Title: Bos taurus MYLPF (Myosin regulatory light chain 2, skeletal muscle isoform) [Q0P571]

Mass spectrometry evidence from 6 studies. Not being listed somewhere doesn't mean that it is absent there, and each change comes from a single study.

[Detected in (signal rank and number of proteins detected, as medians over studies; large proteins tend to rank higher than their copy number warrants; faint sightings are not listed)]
- longissimus thoracis muscle: rank 9 of 600 (1 study)
- skeletal muscle: rank 16 of 580 (2 studies, 12 to 19)
- myoblasts: rank 510 of 4800 (1 study)
- milk (Bos mutus with Bos taurus): rank 280 of 410 (1 study)

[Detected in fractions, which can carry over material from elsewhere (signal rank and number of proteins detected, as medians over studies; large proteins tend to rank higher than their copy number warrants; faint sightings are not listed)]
- bone, hydroxylamine extract: rank 96 of 410 (1 study)
- bone, guanidine HCl extract: rank 150 of 620 (1 study)

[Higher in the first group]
- primary bovine myoblast lines derived from skeletal muscle and expanded in culture; conventional differentiation medium vs undifferentiated myoblasts in myoblast medium: 5x (n=2)